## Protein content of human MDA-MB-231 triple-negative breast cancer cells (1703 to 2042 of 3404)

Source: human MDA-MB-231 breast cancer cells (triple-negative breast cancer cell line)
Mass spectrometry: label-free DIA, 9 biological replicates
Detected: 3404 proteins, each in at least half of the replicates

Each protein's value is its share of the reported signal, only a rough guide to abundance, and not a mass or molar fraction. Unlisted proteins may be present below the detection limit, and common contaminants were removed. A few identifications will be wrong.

PSIP1 (PC4 and SFRS1-interacting protein): 65 ppm
MAGT1 (Dolichyl-diphosphooligosaccharide--protein glycosyltransferase subunit MAGT1): 65 ppm
SRSF10 (Serine/arginine-rich splicing factor 10): 65 ppm
RAP2B (Ras-related protein Rap-2b): 65 ppm
MRPS18B (Small ribosomal subunit protein mS40): 65 ppm
TMEM33 (Transmembrane protein 33): 65 ppm
UBE3C (Ubiquitin-protein ligase E3C): 65 ppm
PTPN11 (Tyrosine-protein phosphatase non-receptor type 11): 65 ppm
CORO7 (Coronin-7): 65 ppm
CTNND1 (Catenin delta-1): 65 ppm
MAT2B (Methionine adenosyltransferase 2 subunit beta): 64 ppm
DIDO1 (Death-inducer obliterator 1): 64 ppm
TM9SF2 (Transmembrane 9 superfamily member 2): 64 ppm
CWC15 (Spliceosome-associated protein CWC15 homolog): 64 ppm
ERLIN1 (Erlin-1): 64 ppm
NOMO1 (BOS complex subunit NOMO1): 64 ppm
FAM98B (Protein FAM98B): 64 ppm
AP1B1 (AP-1 complex subunit beta-1): 64 ppm
UCK2 (Uridine-cytidine kinase 2): 64 ppm
DDX18 (ATP-dependent RNA helicase DDX18): 64 ppm
PSMG2 (Proteasome assembly chaperone 2): 64 ppm
CDK7 (Cyclin-dependent kinase 7): 63 ppm
PBK (Lymphokine-activated killer T-cell-originated protein kinase): 63 ppm
PRKCI (Protein kinase C iota type): 63 ppm
EXOSC8 (Exosome complex component RRP43): 63 ppm
FAH (Fumarylacetoacetase): 63 ppm
MRPS27 (Small ribosomal subunit protein mS27): 63 ppm
TRIP13 (Pachytene checkpoint protein 2 homolog): 63 ppm
IAH1 (Isoamyl acetate-hydrolyzing esterase 1 homolog): 63 ppm
ITM2B (Integral membrane protein 2B): 63 ppm
TOP2B (DNA topoisomerase 2-beta): 63 ppm
CLUH (Clustered mitochondria protein homolog): 63 ppm
EIF4G3 (Eukaryotic translation initiation factor 4 gamma 3): 63 ppm
ARFGAP1 (ADP-ribosylation factor GTPase-activating protein 1): 63 ppm
SNX1 (Sorting nexin-1): 63 ppm
DBN1 (Drebrin): 63 ppm
PSMB8 (Proteasome subunit beta type-8): 63 ppm
NDUFS3 (NADH dehydrogenase [ubiquinone] iron-sulfur protein 3, mitochondrial): 63 ppm
RUFY1 (RUN and FYVE domain-containing protein 1): 63 ppm
ELAC2 (Zinc phosphodiesterase ELAC protein 2): 63 ppm
ATP6V1G1 (V-type proton ATPase subunit G 1): 62 ppm
RIOX1 (Ribosomal oxygenase 1): 62 ppm
SLC29A1 (Equilibrative nucleoside transporter 1): 62 ppm
SCO1 (Protein SCO1 homolog, mitochondrial): 62 ppm
CDIPT (CDP-diacylglycerol--inositol 3-phosphatidyltransferase): 62 ppm
ACYP1 (Acylphosphatase-1): 62 ppm
SRPRA (Signal recognition particle receptor subunit alpha): 62 ppm
PLEKHA5 (Pleckstrin homology domain-containing family A member 5): 62 ppm
MLEC (Malectin): 62 ppm
TSG101 (Tumor susceptibility gene 101 protein): 62 ppm
CARM1 (Histone-arginine methyltransferase CARM1): 62 ppm
THOC3 (THO complex subunit 3): 62 ppm
SON (Protein SON): 62 ppm
OGT (UDP-N-acetylglucosamine--peptide N-acetylglucosaminyltransferase 110 kDa subunit): 62 ppm
PLOD1 (Procollagen-lysine,2-oxoglutarate 5-dioxygenase 1): 62 ppm
ACADSB (Short/branched chain specific acyl-CoA dehydrogenase, mitochondrial): 62 ppm
NUP107 (Nuclear pore complex protein Nup107): 62 ppm
NELFA (Negative elongation factor A): 62 ppm
CIRBP (Cold-inducible RNA-binding protein): 61 ppm
RPS6KA3 (Ribosomal protein S6 kinase alpha-3): 61 ppm
RBPJ (Recombining binding protein suppressor of hairless): 61 ppm
OCRL (Inositol polyphosphate 5-phosphatase OCRL): 61 ppm
NDUFB7 (NADH dehydrogenase [ubiquinone] 1 beta subcomplex subunit 7): 61 ppm
RGS10 (Regulator of G-protein signaling 10): 61 ppm
SUPT6H (Transcription elongation factor SPT6): 61 ppm
LAGE3 (EKC/KEOPS complex subunit LAGE3): 61 ppm
UBA3 (NEDD8-activating enzyme E1 catalytic subunit): 61 ppm
GLIPR1 (Glioma pathogenesis-related protein 1): 61 ppm
LLGL1 (Lethal(2) giant larvae protein homolog 1): 61 ppm
STK24 (Serine/threonine-protein kinase 24): 61 ppm
PDS5A (Sister chromatid cohesion protein PDS5 homolog A): 61 ppm
GRHPR (Glyoxylate reductase/hydroxypyruvate reductase): 61 ppm
P3H2 (Prolyl 3-hydroxylase 2): 61 ppm
RABGGTA (Geranylgeranyl transferase type-2 subunit alpha): 61 ppm
XPO7 (Exportin-7): 61 ppm
OSBPL3 (Oxysterol-binding protein-related protein 3): 61 ppm
PRPF31 (U4/U6 small nuclear ribonucleoprotein Prp31): 61 ppm
F11R (Junctional adhesion molecule A): 61 ppm
SSU72 (RNA polymerase II subunit A C-terminal domain phosphatase SSU72): 61 ppm
GCLM (Glutamate--cysteine ligase regulatory subunit): 60 ppm
STXBP2 (Syntaxin-binding protein 2): 60 ppm
TWF2 (Twinfilin-2): 60 ppm
CRK (Adapter molecule crk): 60 ppm
C17orf75 (Protein Njmu-R1): 60 ppm
SMAP2 (Stromal membrane-associated protein 2): 60 ppm
CLINT1 (Clathrin interactor 1): 60 ppm
CSTF1 (Cleavage stimulation factor subunit 1): 60 ppm
BIN1 (Myc box-dependent-interacting protein 1): 60 ppm
IQGAP3 (Ras GTPase-activating-like protein IQGAP3): 60 ppm
PYCR2 (Pyrroline-5-carboxylate reductase 2): 60 ppm
OGA (Protein O-GlcNAcase): 60 ppm
ITGA5 (Integrin alpha-5): 60 ppm
UHRF1 (E3 ubiquitin-protein ligase UHRF1): 60 ppm
POGLUT3 (Protein O-glucosyltransferase 3): 60 ppm
RRAGC (Ras-related GTP-binding protein C): 60 ppm
DPP9 (Dipeptidyl peptidase 9): 60 ppm
FARSB (Phenylalanine--tRNA ligase beta subunit): 60 ppm
NOP56 (Nucleolar protein 56): 60 ppm
EPN1 (Epsin-1): 59 ppm
COX7C (Cytochrome c oxidase subunit 7C, mitochondrial): 59 ppm
SPRYD4 (SPRY domain-containing protein 4): 59 ppm
PDXK (Pyridoxal kinase): 59 ppm
NIBAN1 (Protein Niban 1): 59 ppm
NELFE (Negative elongation factor E): 59 ppm
RSU1 (Ras suppressor protein 1): 59 ppm
NIFK (MKI67 FHA domain-interacting nucleolar phosphoprotein): 59 ppm
CAV2 (Caveolin-2): 59 ppm
TPD52 (Tumor protein D52): 59 ppm
YBX3 (Y-box-binding protein 3): 59 ppm
GYG1 (Glycogenin-1): 59 ppm
GNS (N-acetylglucosamine-6-sulfatase): 59 ppm
CUL5 (Cullin-5): 58 ppm
EMC1 (ER membrane protein complex subunit 1): 58 ppm
TOMM22 (Mitochondrial import receptor subunit TOM22 homolog): 58 ppm
EPS15L1 (Epidermal growth factor receptor substrate 15-like 1): 58 ppm
NUP214 (Nuclear pore complex protein Nup214): 58 ppm
CLIC3 (Chloride intracellular channel protein 3): 58 ppm
ARL2 (ADP-ribosylation factor-like protein 2): 58 ppm
PSME3IP1 (PSME3-interacting protein): 58 ppm
PNPLA6 (Patatin-like phospholipase domain-containing protein 6): 58 ppm
FARSA (Phenylalanine--tRNA ligase alpha subunit): 58 ppm
IGFBP7 (Insulin-like growth factor-binding protein 7): 58 ppm
FLOT2 (Flotillin-2): 58 ppm
DCTN3 (Dynactin subunit 3): 58 ppm
DPP7 (Dipeptidyl peptidase 2): 58 ppm
ECHDC1 (Ethylmalonyl-CoA decarboxylase): 58 ppm
ARFIP2 (Arfaptin-2): 58 ppm
SH3GLB2 (Endophilin-B2): 57 ppm
RAB8A (Ras-related protein Rab-8A): 57 ppm
CPSF3 (Cleavage and polyadenylation specificity factor subunit 3): 57 ppm
FN1 (Fibronectin): 57 ppm
EBNA1BP2 (Probable rRNA-processing protein EBP2): 57 ppm
METAP1 (Methionine aminopeptidase 1): 57 ppm
MTHFD1L (Monofunctional C1-tetrahydrofolate synthase, mitochondrial): 57 ppm
DLG1 (Disks large homolog 1): 57 ppm
MYCBP (c-Myc-binding protein): 57 ppm
SRPRB (Signal recognition particle receptor subunit beta): 57 ppm
ME2 (NAD-dependent malic enzyme, mitochondrial): 57 ppm
ZRANB2 (Zinc finger Ran-binding domain-containing protein 2): 57 ppm
SYNGR2 (Synaptogyrin-2): 57 ppm
SLC35A4 (SLC35A4 upstream open reading frame protein): 56 ppm
FAF1 (FAS-associated factor 1): 56 ppm
MYO18A (Unconventional myosin-XVIIIa): 56 ppm
TP53BP1 (TP53-binding protein 1): 56 ppm
PCYOX1 (Prenylcysteine oxidase 1): 56 ppm
M6PR (Cation-dependent mannose-6-phosphate receptor): 56 ppm
TEX264 (Testis-expressed protein 264): 56 ppm
AP3S1 (AP-3 complex subunit sigma-1): 56 ppm
RBMS2 (RNA-binding motif, single-stranded-interacting protein 2): 56 ppm
NOP2 (28S rRNA (cytosine(4447)-C(5))-methyltransferase): 56 ppm
PPP1R12A (Protein phosphatase 1 regulatory subunit 12A): 56 ppm
PAPSS1 (Bifunctional 3'-phosphoadenosine 5'-phosphosulfate synthase 1): 56 ppm
SEC24D (Protein transport protein Sec24D): 56 ppm
NOC2L (Nucleolar complex protein 2 homolog): 56 ppm
ELOVL1 (Very long chain fatty acid elongase 1): 56 ppm
S100A3 (Protein S100-A3): 55 ppm
ATOX1 (Copper transport protein ATOX1): 55 ppm
MRPS26 (Small ribosomal subunit protein mS26): 55 ppm
CZIB (CXXC motif containing zinc binding protein): 55 ppm
CRKL (Crk-like protein): 55 ppm
RO60 (RNA-binding protein RO60): 55 ppm
CUL2 (Cullin-2): 55 ppm
PGAM5 (Serine/threonine-protein phosphatase PGAM5, mitochondrial): 55 ppm
AKT1S1 (Proline-rich AKT1 substrate 1): 55 ppm
AFAP1 (Actin filament-associated protein 1): 55 ppm
CARS2 (Probable cysteine--tRNA ligase, mitochondrial): 55 ppm
GOLM1 (Golgi membrane protein 1): 54 ppm
EEA1 (Early endosome antigen 1): 54 ppm
CHORDC1 (Cysteine and histidine-rich domain-containing protein 1): 54 ppm
WDR77 (Methylosome protein WDR77): 54 ppm
AXL (Tyrosine-protein kinase receptor UFO): 54 ppm
THUMPD1 (THUMP domain-containing protein 1): 54 ppm
ZNF207 (BUB3-interacting and GLEBS motif-containing protein ZNF207): 54 ppm
IFI35 (Interferon-induced 35 kDa protein): 54 ppm
FERMT2 (Fermitin family homolog 2): 54 ppm
DPAGT1 (UDP-N-acetylglucosamine--dolichyl-phosphate N-acetylglucosaminephosphotransferase): 54 ppm
PRPF6 (Pre-mRNA-processing factor 6): 54 ppm
FSCN1 (Fascin): 54 ppm
PRPS2 (Ribose-phosphate pyrophosphokinase 2): 54 ppm
EML2 (Echinoderm microtubule-associated protein-like 2): 54 ppm
IDH2 (Isocitrate dehydrogenase [NADP], mitochondrial): 54 ppm
RMDN1 (Regulator of microtubule dynamics protein 1): 53 ppm
CPSF7 (Cleavage and polyadenylation specificity factor subunit 7): 53 ppm
CHMP2B (Charged multivesicular body protein 2b): 53 ppm
PQBP1 (Polyglutamine-binding protein 1): 53 ppm
CIAPIN1 (Anamorsin): 53 ppm
NCSTN (Nicastrin): 53 ppm
ELP1 (Elongator complex protein 1): 53 ppm
ATP6V1C1 (V-type proton ATPase subunit C 1): 53 ppm
RAD21 (Double-strand-break repair protein rad21 homolog): 53 ppm
SPTLC1 (Serine palmitoyltransferase 1): 53 ppm
GALNT2 (Polypeptide N-acetylgalactosaminyltransferase 2): 53 ppm
TBL2 (Transducin beta-like protein 2): 53 ppm
MSH2 (DNA mismatch repair protein Msh2): 53 ppm
CSTF3 (Cleavage stimulation factor subunit 3): 53 ppm
FBP1 (Fructose-1,6-bisphosphatase 1): 52 ppm
TRMT10C (tRNA methyltransferase 10 homolog C): 52 ppm
SQOR (Sulfide:quinone oxidoreductase, mitochondrial): 52 ppm
PRRC2C (Protein PRRC2C): 52 ppm
ECE1 (Endothelin-converting enzyme 1): 52 ppm
UQCRQ (Cytochrome b-c1 complex subunit 8): 52 ppm
EMC7 (Endoplasmic reticulum membrane protein complex subunit 7): 52 ppm
NUP153 (Nuclear pore complex protein Nup153): 52 ppm
IGBP1 (Immunoglobulin-binding protein 1): 52 ppm
DNAJB4 (DnaJ homolog subfamily B member 4): 52 ppm
PHPT1 (14 kDa phosphohistidine phosphatase): 52 ppm
NCLN (BOS complex subunit NCLN): 52 ppm
NEDD4 (E3 ubiquitin-protein ligase NEDD4): 52 ppm
RAB12 (Ras-related protein Rab-12): 52 ppm
HMGCL (Hydroxymethylglutaryl-CoA lyase, mitochondrial): 52 ppm
MRPL3 (Large ribosomal subunit protein uL3m): 52 ppm
GOLGA3 (Golgin subfamily A member 3): 52 ppm
TBCD (Tubulin-specific chaperone D): 52 ppm
NT5DC3 (5'-nucleotidase domain-containing protein 3): 52 ppm
PPP1R13L (RelA-associated inhibitor): 51 ppm
ACAD9 (Complex I assembly factor ACAD9, mitochondrial): 51 ppm
PSMG1 (Proteasome assembly chaperone 1): 51 ppm
APOO (MICOS complex subunit MIC26): 51 ppm
RAVER1 (Ribonucleoprotein PTB-binding 1): 51 ppm
WDR11 (WD repeat-containing protein 11): 51 ppm
WDR82 (WD repeat-containing protein 82): 51 ppm
GATD3 (Glutamine amidotransferase-like class 1 domain-containing protein 3, mitochondrial): 51 ppm
POR (NADPH--cytochrome P450 reductase): 51 ppm
DHFR (Dihydrofolate reductase): 51 ppm
LETM1 (Mitochondrial proton/calcium exchanger protein): 51 ppm
PAXX (Protein PAXX): 51 ppm
SERINC1 (Serine incorporator 1): 51 ppm
PSMD10 (26S proteasome non-ATPase regulatory subunit 10): 51 ppm
VRK1 (Serine/threonine-protein kinase VRK1): 51 ppm
ZPR1 (Zinc finger protein ZPR1): 51 ppm
CHCHD2/CHCHD2P9 (Coiled-coil-helix-coiled-coil-helix domain-containing protein 2): 51 ppm
CPSF6 (Cleavage and polyadenylation specificity factor subunit 6): 51 ppm
PYCR1 (Pyrroline-5-carboxylate reductase 1, mitochondrial): 51 ppm
HEBP2 (Heme-binding protein 2): 51 ppm
PPP6C (Serine/threonine-protein phosphatase 6 catalytic subunit): 50 ppm
FKBP8 (Peptidyl-prolyl cis-trans isomerase FKBP8): 50 ppm
PRAF2 (PRA1 family protein 2): 50 ppm
BCCIP (BRCA2 and CDKN1A-interacting protein): 50 ppm
SMU1 (WD40 repeat-containing protein SMU1): 50 ppm
PIP4K2A (Phosphatidylinositol 5-phosphate 4-kinase type-2 alpha): 50 ppm
ADNP (Activity-dependent neuroprotector homeobox protein): 50 ppm
DNAAF5 (Dynein axonemal assembly factor 5): 50 ppm
FKBP9 (Peptidyl-prolyl cis-trans isomerase FKBP9): 50 ppm
ALDH1B1 (Aldehyde dehydrogenase X, mitochondrial): 50 ppm
TBC1D13 (TBC1 domain family member 13): 50 ppm
RRM2 (Ribonucleoside-diphosphate reductase subunit M2): 50 ppm
MPST (3-mercaptopyruvate sulfurtransferase): 50 ppm
GMDS (GDP-mannose 4,6 dehydratase): 50 ppm
ADPRS (ADP-ribosylhydrolase ARH3): 50 ppm
TMEM106B (Transmembrane protein 106B): 49 ppm
PFDN4 (Prefoldin subunit 4): 49 ppm
SCRIB (Protein scribble homolog): 49 ppm
NUDT1 (Oxidized purine nucleoside triphosphate hydrolase): 49 ppm
PRXL2A (Peroxiredoxin-like 2A): 49 ppm
MRPL1 (Large ribosomal subunit protein uL1m): 49 ppm
POLR2H (DNA-directed RNA polymerases I, II, and III subunit RPABC3): 49 ppm
GMPR2 (GMP reductase 2): 49 ppm
MAP2K2 (Dual specificity mitogen-activated protein kinase kinase 2): 49 ppm
SDF4 (45 kDa calcium-binding protein): 49 ppm
LMAN2L (VIP36-like protein): 49 ppm
NME7 (Nucleoside diphosphate kinase homolog 7): 49 ppm
PFKM (ATP-dependent 6-phosphofructokinase, muscle type): 49 ppm
TUBG1 (Tubulin gamma-1 chain): 49 ppm
GPX4 (Phospholipid hydroperoxide glutathione peroxidase GPX4): 49 ppm
NUFIP2 (FMR1-interacting protein NUFIP2): 49 ppm
PLAA (Phospholipase A-2-activating protein): 49 ppm
GFM1 (Elongation factor G, mitochondrial): 49 ppm
IDI1 (Isopentenyl-diphosphate Delta-isomerase 1): 49 ppm
MVD (Diphosphomevalonate decarboxylase): 48 ppm
WBP11 (WW domain-binding protein 11): 48 ppm
MTCH1 (Mitochondrial carrier homolog 1): 48 ppm
TJP1 (Tight junction protein 1): 48 ppm
IGF2BP2 (Insulin-like growth factor 2 mRNA-binding protein 2): 48 ppm
STX4 (Syntaxin-4): 48 ppm
RAB11FIP5 (Rab11 family-interacting protein 5): 48 ppm
SF3B5 (Splicing factor 3B subunit 5): 48 ppm
PEF1 (Peflin): 48 ppm
ZC3HAV1 (Zinc finger CCCH-type antiviral protein 1): 48 ppm
NAE1 (NEDD8-activating enzyme E1 regulatory subunit): 48 ppm
EXOSC4 (Exosome complex component RRP41): 48 ppm
TTC38 (Tetratricopeptide repeat protein 38): 48 ppm
MOGS (Mannosyl-oligosaccharide glucosidase): 48 ppm
RCOR1 (REST corepressor 1): 48 ppm
RRS1 (Ribosome biogenesis regulatory protein homolog): 48 ppm
RPRD1B (Regulation of nuclear pre-mRNA domain-containing protein 1B): 48 ppm
NUCB2 (Nucleobindin-2): 48 ppm
WDR36 (WD repeat-containing protein 36): 48 ppm
ATP2C1 (Calcium-transporting ATPase type 2C member 1): 48 ppm
NOP10 (H/ACA ribonucleoprotein complex subunit 3): 48 ppm
HNRNPLL (Heterogeneous nuclear ribonucleoprotein L-like): 47 ppm
FECH (Ferrochelatase, mitochondrial): 47 ppm
TMEM263 (Transmembrane protein 263): 47 ppm
BROX (BRO1 domain-containing protein BROX): 47 ppm
PDCD11 (Protein RRP5 homolog): 47 ppm
CCAR1 (Cell division cycle and apoptosis regulator protein 1): 47 ppm
STOM (Stomatin): 47 ppm
CBFB (Core-binding factor subunit beta): 47 ppm
HSP90AB4P (Putative heat shock protein HSP 90-beta 4): 47 ppm
SETD7 (Histone-lysine N-methyltransferase SETD7): 47 ppm
SUCLG2 (Succinate--CoA ligase [GDP-forming] subunit beta, mitochondrial): 47 ppm
MAP7D1 (MAP7 domain-containing protein 1): 47 ppm
VKORC1 (Vitamin K epoxide reductase complex subunit 1): 47 ppm
LNPK (Endoplasmic reticulum junction formation protein lunapark): 47 ppm
IK (Protein Red): 47 ppm
POLDIP2 (Polymerase delta-interacting protein 2): 47 ppm
SLC25A11 (Mitochondrial 2-oxoglutarate/malate carrier protein): 46 ppm
AP3D1 (AP-3 complex subunit delta-1): 46 ppm
PPP3R1 (Calcineurin subunit B type 1): 46 ppm
PPP6R3 (Serine/threonine-protein phosphatase 6 regulatory subunit 3): 46 ppm
PABPN1/BCL2L2 (Polyadenylate-binding protein 2): 46 ppm
CHAMP1 (Chromosome alignment-maintaining phosphoprotein 1): 46 ppm
PARP4 (Protein mono-ADP-ribosyltransferase PARP4): 46 ppm
PURB (Transcriptional regulator protein Pur-beta): 46 ppm
MYO6 (Unconventional myosin-VI): 46 ppm
RAP1B (Ras-related protein Rap-1b): 46 ppm
COA6 (Cytochrome c oxidase assembly factor 6 homolog): 46 ppm
WDHD1 (WD repeat and HMG-box DNA-binding protein 1): 46 ppm
DNAJC3 (DnaJ homolog subfamily C member 3): 46 ppm
CAB39 (Calcium-binding protein 39): 46 ppm
PMPCB (Mitochondrial-processing peptidase subunit beta): 46 ppm
PFAS (Phosphoribosylformylglycinamidine synthase): 46 ppm
COPS5 (COP9 signalosome complex subunit 5): 46 ppm
XPNPEP1 (Xaa-Pro aminopeptidase 1): 45 ppm
IDH3B (Isocitrate dehydrogenase [NAD] subunit beta, mitochondrial): 45 ppm
SNRNP40 (U5 small nuclear ribonucleoprotein 40 kDa protein): 45 ppm
TOR1AIP2 (Torsin-1A-interacting protein 2): 45 ppm
GLG1 (Golgi apparatus protein 1): 45 ppm
CKB (Creatine kinase B-type): 45 ppm
ECI1 (Enoyl-CoA delta isomerase 1, mitochondrial): 45 ppm
ADD3 (Gamma-adducin): 45 ppm
ACAA2 (3-ketoacyl-CoA thiolase, mitochondrial): 45 ppm
FADS2 (Acyl-CoA 6-desaturase): 45 ppm
NDUFA8 (NADH dehydrogenase [ubiquinone] 1 alpha subcomplex subunit 8): 45 ppm
EXOSC6 (Exosome complex component MTR3): 45 ppm
USP24 (Ubiquitin carboxyl-terminal hydrolase 24): 45 ppm
TGOLN2 (Trans-Golgi network integral membrane protein 2): 45 ppm
SYAP1 (Synapse-associated protein 1): 45 ppm
SVIL (Supervillin): 45 ppm
RCN2 (Reticulocalbin-2): 45 ppm
CLASP1 (CLIP-associating protein 1): 45 ppm